Pseudomonas aeruginosa wbpG LPS biosynthesis protein WbpG [Q9HZ78]

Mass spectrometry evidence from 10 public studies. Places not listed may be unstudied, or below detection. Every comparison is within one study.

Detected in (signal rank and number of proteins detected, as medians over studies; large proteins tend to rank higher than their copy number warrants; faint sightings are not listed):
* cultured cells [rank 660 of 2800 (7 studies, 310 to 1200)]
* intracellular in epithelial cells (Pseudomonas aeruginosa with Homo sapiens) [rank 910 of 4200 (1 study)]
* cultured cells (Pseudomonas aeruginosa with Pseudomonas phage phiKZ) [rank 910 of 3000 (2 studies, 810 to 1000)]

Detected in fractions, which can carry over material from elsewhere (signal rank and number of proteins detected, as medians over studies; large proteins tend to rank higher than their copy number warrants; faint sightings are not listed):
* cultured cells, extracellular vesicles [rank 460 of 1800 (1 study)]
* cultured cells, soluble fraction [rank 520 of 2200 (1 study)]